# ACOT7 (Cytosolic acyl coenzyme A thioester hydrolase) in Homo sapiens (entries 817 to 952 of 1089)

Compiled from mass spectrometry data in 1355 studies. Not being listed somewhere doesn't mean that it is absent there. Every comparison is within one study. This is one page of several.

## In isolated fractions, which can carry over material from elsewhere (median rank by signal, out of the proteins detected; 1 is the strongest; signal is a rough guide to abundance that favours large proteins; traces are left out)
• T128 cells, cell surface | no. 480 of 2800 (1 study)
• iPSC-derived astrocytes, extracellular vesicles | no. 560 of 3600 (1 study)
• lung cancer cell lines, culture medium | no. 600 of 4100 (1 study)
• RKO cells, culture medium | no. 440 of 2200 (1 study)
• WI-26 fibroblasts, culture medium | no. 420 of 2000 (1 study)
• H1703 cells, culture medium | no. 310 of 1100 (1 study)
• fibroblasts, culture medium | no. 400 of 1700 (1 study)
• vascular smooth muscle cells, extracellular vesicles | no. 610 of 3900 (1 study)
• pancreatic cancer cell lines, culture medium | no. 640 of 4100 (1 study)
• cancer-associated fibroblasts, culture medium | no. 640 of 4100 (1 study)
• HS-5 cells, culture medium | no. 440 of 1900 (1 study)
• retina, lysis buffer extract | no. 680 of 4400 (1 study)
• MDS-L cells, nucleus | no. 500 of 2400 (1 study)
• MDA-MB-231 cells, culture medium | no. 560 of 3000 (1 study)
• U937 cells, culture medium | no. 480 of 2100 (1 study)
• SW480 cells, culture medium | no. 750 of 5100 (1 study)
• retina, extracellular vesicles | no. 380 of 1300 (1 study)
• apoptotic bodies, extracellular vesicles | no. 500 of 2200 (1 study)
• trophectoderm stem cells, extracellular vesicles | no. 510 of 2300 (1 study)
• colorectal cancer cell lines, culture medium | no. 700 of 4100 (1 study)
• brain microvascular endothelial cells, extracellular vesicles | no. 590 of 2900 (1 study)
• Huh7 cells, cytoplasm | no. 850 of 5700 (1 study)
• HUVEC, culture medium | no. 630 of 3100 (1 study)
• pancreatic ductal adenocarcinoma cells, secretome | no. 630 of 3100 (1 study)
• A549 cells, early endosomes (Homo sapiens with Influenza A virus) | no. 1000 of 7400 (1 study)
• PANC-1 cells, culture medium | no. 620 of 2800 (1 study)
• PC-3 cells, extracellular vesicles | no. 720 of 3600 (1 study)
• A549 cells, late endosomes (Homo sapiens with Influenza A virus) | no. 1000 of 7200 (1 study)
• iPSC-derived astrocytes, culture medium | no. 680 of 3100 (1 study)
• HIPEC cells, extracellular vesicles (Homo sapiens with Human betaherpesvirus 5) | no. 580 of 2300 (1 study)
• 16HBE14o- cells, microvesicles (Homo sapiens with Mycobacteroides abscessus) | no. 820 of 4500 (1 study)
• NBL-S cells, plasma membrane | no. 860 of 4800 (1 study)
• Man-13 embryonic stem cells, culture medium | no. 600 of 2300 (1 study)
• virions (Human betaherpesvirus 5 with Homo sapiens) | no. 530 of 1800 (1 study)
• breast fibroblasts, extracellular vesicles | no. 540 of 1900 (1 study)
• KM12L4a cells, culture medium | no. 690 of 2700 (1 study)
• MCF7 cells, extracellular vesicles | no. 680 of 2600 (1 study)
• MDA-MB-231 cells, extracellular vesicles | no. 620 of 2100 (1 study)
• foreskin fibroblasts, cytoplasm | no. 1100 of 5900 (1 study)
• U2OS cells, nucleus | no. 770 of 3100 (1 study)
• ASC52telo cells, extracellular vesicles | no. 860 of 3700 (1 study)
• NGP cells, plasma membrane | no. 1100 of 5500 (1 study)
• MEG-01 cells, secretome | no. 700 of 2300 (1 study)
• HCT116 cells, nucleus | no. 860 of 3500 (1 study)
• LS1034 cells, culture medium | no. 1100 of 5700 (1 study)
• naive pluripotent stem cells, chromatin | no. 1100 of 5600 (1 study)
• SHEP21N cells, membranes | no. 860 of 3200 (1 study)
• MDA-MB-231 cells, membranes | no. 1000 of 4300 (1 study)
• NCCIT cells, membranes | no. 900 of 3400 (1 study)
• neuroblastoma xenograft, plasma membrane | no. 1000 of 4300 (1 study)
• HEK293T cells, REEP5-positive ER membrane vesicles | no. 1100 of 3700 (1 study)
• retina, RIPA buffer extract | no. 1200 of 4600 (1 study)
• HEK293T cells, microsomes | no. 1400 of 6400 (1 study)
• iPSC-derived cardiac fibroblast matrix, decellularized extracellular matrix | no. 1400 of 5700 (1 study)
• IMR-90 cells, soluble fraction | no. 1800 of 7100 (1 study)
• glioblastoma cells, mitochondria-associated membranes | no. 2200 of 7500 (1 study)

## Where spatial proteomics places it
• cytosol | U2OS cells, Flp-In 293 cells, HEK293 cells, SGBS adipocytes, SGBS preadipocytes, iNeurons, HaCaT cells, iPSC-CMs, CFBE41o- cells, A549 cells

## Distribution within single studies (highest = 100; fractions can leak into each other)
• thyroid cancer cells 100, skin cancer cell lines 79, central nervous system cancer cell lines 57, soft tissue cancer cell lines 55, down to autonomic ganglia cancer cell lines 22
• cortical neurons 100, neural progenitor cells 31, induced pluripotent stem cells 19
• hepatic stellate cells 100, liver sinusoidal endothelial cells 83, Kupffer cells 4, hepatocytes 2
• RS4;11 cells 100, U-937 cells 73, UT-7 cells 72, KG-1 cells 71, down to Mono-Mac-6 cells 11
• SK-MEL-3 cells 100, SK-MEL-1 cells 95, A375 cells 87, G-361 cells 69, down to RPMI-7951 cells 50
• KARPAS-45 cells 100, ALL-SIL cells 97, CCRF-HSB-2 cells 87, DND-41 cells 86, down to COG-LL-355h cells 35
• TT cells 100, KYSE-270 cells 60, COR-L24 cells 56, SU.86.86 cells 47
• Hs 766T cells 100, MIA PaCa-2 cells 84, AsPC-1 cells 38, PL45 cells 16
• 2102Ep cells 100, embryonic stem cells 32, foreskin fibroblasts 32
• subplate 100, spinal cord 74, cerebellar cortex 64, striatum 62, down to lateral ganglionic eminence 29
• HFE cells 100, MKN cells 65, NUGC cells 11
• Jurkat cells 100, CAL-33 cells 51, HEK293T cells 32, SK-N-AS cells 20
• HCT116 cells 100, RPE1 cells 76, HEK293T cells 57, U2OS cells 57
• SNU-387 cells 100, HuH-6 cells 69, SNU-182 cells 69, HLF cells 58, down to Hep3B cells 20
• Jurkat cells 100, SK-MEL-2 cells 88, NCI-H2030 cells 64, BLM cells 57, down to K562 cells 25
• SW1990 cells 100, MIA PaCa-2 cells 39, PANC-1 cells 31, AsPC-1 cells 24, down to Panc 10.05 cells 8
• Jurkat cells 100, RKO cells 60, MCF7 cells 44, K562 cells 41, down to LNCaP cells 13
• SNU-387 cells 100, PH5CM-LTb1 cells 78, Huh-6 cells 70, SNU-182 cells 70, down to Hep3B cells 21
• NCI-H23 cells culture medium 100, NCI-H1437 cells culture medium 54, NCI-H1975 cells culture medium 44
• GIN31 cells 100, GIN8 cells 88, astrocytes 76, GIN28 cells 25
• SK-OV-3 cells 100, KURAMOCHI cells 94, NIH:OVCAR-3 cells 85, IGROV1 cells 63, down to JHOC-5 cells 34
• fractions of neural stem cells: cytosol 100, whole 84, nucleus 21
• MOLM-16 cells 100, K562 cells 97, NOMO-1 cells 41
• MCF10A cells 100, MDA-MB-231 cells 72, BT-549 cells 45
• fractions of HEK293T cells: SEC61b-positive ER membrane vesicles 100, whole 64, microsomes 51

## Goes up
• dexamethasone (1 µM, 48 h) vs untreated, in human A549 lung adenocarcinoma cells: 1.6x (n=4)
• adrenocortical tumour vs normal adrenal tissue, in adrenal gland tissue from children: 2.1x (n=32)
• EBV infection (2 days) vs uninfected, in primary B cells isolated from human peripheral blood and cultured: 2.5x (n=3)
• EBV infection (4 days) vs uninfected, in primary B cells isolated from human peripheral blood and cultured: 8.2x (n=3)
• EBV infection (7 days) vs uninfected, in primary B cells isolated from human peripheral blood and cultured: 9.2x (n=3)
• EBV infection (14 days) vs uninfected, in primary B cells isolated from human peripheral blood and cultured: 9.8x (n=3)
• EBV infection (28 days) vs uninfected, in primary B cells isolated from human peripheral blood and cultured: 11x (n=3)
• prototypic OROV BeAn infection vs mock, in brain organoids derived from human induced pluripotent stem cells: 1.5x (n=3)
• triple-negative breast tumor vs matched adjacent non-tumor tissue, in surgically resected breast tissue from patients with triple-negative breast cancer: 2x (n=9)
• SARS-CoV-2 infection (24 h) vs mock, in human Calu-3 cells: 1.6x (n=3)
• alpha variant SARS-CoV-2 (7 days) vs not infected, in human Calu-3 lung adenocarcinoma cells: 1.3x (n=3)
• day 70 vs day 0 of differentiation, in human cerebral organoids derived from stem cells: 1.6x (n=4)
• day 120 vs day 0 of differentiation, in human cerebral organoids derived from stem cells: 1.7x (n=4)
• 96 h after BCR stimulation vs before stimulation, in primary chronic lymphocytic leukemia B cells from peripheral blood of patients, cultured ex vivo: 8.4x (n=6)
• neurons vs neural progenitor cells, in cortical neurons differentiated from human induced pluripotent stem cells vs neural progenitor cells differentiated from human induced pluripotent stem cells: 3.2x (n=6)
• cortical organoids (BrainPhys medium) vs undifferentiated iPSCs, in 10-week cortical organoids differentiated from human induced pluripotent stem cells vs human induced pluripotent stem cells (UCLiOO017-A-1 line): 1.8x (n=3)
• DRESS vs healthy skin, in pan-cytokeratin-positive keratinocytes laser-microdissected from FFPE skin biopsies of people: 1.5x (n=5)
• toxic epidermal necrolysis vs healthy skin, in pan-cytokeratin-positive keratinocytes laser-microdissected from FFPE skin biopsies of people: 2.4x (n=5)
• active eosinophilic esophagitis vs controls without active disease, in esophageal biopsies from people: 1.6x (n=15)
• STIL vs FOXJ1-negative epithelium, in laser-microdissected epithelial cells from human fallopian tube lesions and high-grade serous carcinoma: 1.6x (n=8)
• invasive carcinoma vs FOXJ1-negative epithelium, in laser-microdissected epithelial cells from human fallopian tube lesions and high-grade serous carcinoma: 3.2x (n=6)
• 5 µM FRB44 vs untreated, in patient-derived GNS166 glioma stem cells cultured as adherent neural stem cell cultures: 1.6x (n=4)
• 5 µM FRB56 vs untreated, in patient-derived GNS166 glioma stem cells cultured as adherent neural stem cell cultures: 1.6x (n=4)
• hydrocortisone (2.75 µM, 48 h) vs vehicle, in human H1944 lung adenocarcinoma cells grown after hormone deprivation: 1.9x (n=3)
• V8 protease (24 h) vs vehicle control, in culture medium of human HaCaT keratinocytes: 2.8x (n=5)
• GTPBP8 knockout vs wild type, in mitochondria isolated from human HEK293 cells: 1.7x (n=3)
• MG132 vs DMSO in cysteine-free medium, in human HEK293T cells: 2x (n=4)
• HNF4A DNA-binding domain deletion vs wild type, at day 16, in immature hepatocytes (day 16 of differentiation) derived from human embryonic stem cells: 1.7x (n=4)
• Ngn2-induced neurons (18 days) vs hiPSCs, in human hiPSC-derived Ngn2-induced neurons vs human hiPSCs: 1.6x (n=2)
• 9 days of differentiation vs undifferentiated iPSCs, in human iPSC-derived NGN2-induced glial-free excitatory neurons (igNeurons) differentiated from iPSCs: 2.2x (n=3)
• day 40 neurons vs undifferentiated iPSCs, in human iPSC-derived NGN2-induced glial-free excitatory neurons (igNeurons) differentiated from iPSCs: 4.7x (n=3)
• day 7 of neuronal induction vs undifferentiated iPSCs, in human iPSC-derived cells carrying doxycycline-inducible NGN2, cultured feeder-free: 1.9x (n=3)
• day 14 of neuronal induction vs undifferentiated iPSCs, in human iPSC-derived cells carrying doxycycline-inducible NGN2, cultured feeder-free: 2.6x (n=3)
• iPSC 201B7 vs parental dermal fibroblasts, in human induced pluripotent stem cells 201B7 vs human dermal fibroblasts HDF1388 in culture: 4.7x (n=3)
• lesional vs non-lesional skin of psoriasis patients, in laser-microdissected inner epidermis (excluding stratum corneum) of human skin biopsies: 1.5x (n=8)
• JC polyomavirus infection (day 21) vs mock infection, in small extracellular vesicles from the supernatant of human iPSC-derived astrocytes: 1.7x (n=4)
• JC polyomavirus infection (day 28) vs mock infection, in small extracellular vesicles from the supernatant of human iPSC-derived astrocytes: 1.8x (n=4)
• day 10 of neuronal differentiation vs undifferentiated iPSCs, in human KOLF2.1J iPSCs differentiated into neurons in culture: 1.8x (n=5)
• day 14 of neuronal differentiation vs undifferentiated iPSCs, in human KOLF2.1J iPSCs differentiated into neurons in culture: 2.9x (n=5)
• day 21 of neuronal differentiation vs undifferentiated iPSCs, in human KOLF2.1J iPSCs differentiated into neurons in culture: 3.5x (n=5)
• day 28 of neuronal differentiation vs undifferentiated iPSCs, in human KOLF2.1J iPSCs differentiated into neurons in culture: 3.8x (n=5)
• ATP6V1E1 knockdown vs non-targeting control, in lysosomes isolated by Lyso-IP from human K562 CRISPRi cells (total lysosomal extract): 1.8x (n=3)
• day 34 vs day 22 of differentiation, in kidney organoids differentiated from human induced pluripotent stem cells: 2.2x (n=3)
• hepatocellular carcinoma tumor vs adjacent non-tumor tissue, in liver tissue from patients with hepatocellular carcinoma: 2.3x (n=124)
• hepatocellular carcinoma tumor vs matched adjacent non-tumor tissue, in liver tissue of hepatocellular carcinoma patients: 2.2x (n=8)
• day 15 of differentiation vs day 0, wild type, in human LUHMES cells differentiated towards neurons in culture: 3x (n=3)
• lung tumor vs normal tumor-adjacent tissue, in lung tissue of non-small cell lung cancer patients: 1.8x (n=25)
• squamous cell carcinoma vs adenocarcinoma, in early-stage non-small cell lung cancer tumours: 1.4x (n=32)
• large cell neuroendocrine carcinoma vs adenocarcinoma, in early-stage non-small cell lung cancer tumours: 1.5x (n=10)
• squamous cell carcinoma vs adenocarcinoma, in primary non-small cell lung tumours from patients: 2.9x (n=24)
• classical Hodgkin lymphoma cells vs germinal centre B cells, in laser-microdissected cells from FFPE lymph node tissue of a patient with composite lymphoma: 2.2x (n=4, technical repeats)
• classical Hodgkin lymphoma cells vs small lymphocytic lymphoma cells, in laser-microdissected cells from FFPE lymph node tissue of a patient with composite lymphoma: 3.6x (n=4, technical repeats)
• M1 macrophages vs monocytes, in monocyte-derived myeloid cells from healthy human blood donors vs monocytes from healthy human blood donors: 4.1x (n=3)
• M2 macrophages vs monocytes, in monocyte-derived myeloid cells from healthy human blood donors vs monocytes from healthy human blood donors: 11x (n=3)